Title: Uncharacterized protein (HNRNPR), Cavia porcellus [A0A286Y1C2]

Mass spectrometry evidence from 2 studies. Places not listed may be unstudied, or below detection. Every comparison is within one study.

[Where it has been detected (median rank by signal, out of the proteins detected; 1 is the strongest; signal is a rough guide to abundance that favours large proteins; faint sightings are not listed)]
- retina; #120 of 6600 (1 study)
- choroid; #200 of 6700 (1 study)
- sclera; #260 of 6100 (1 study)

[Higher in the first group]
- aortic constriction plus isoproterenol heart failure vs sham control [left ventricle free wall of guinea pig hearts]: 1.3-fold (n=4)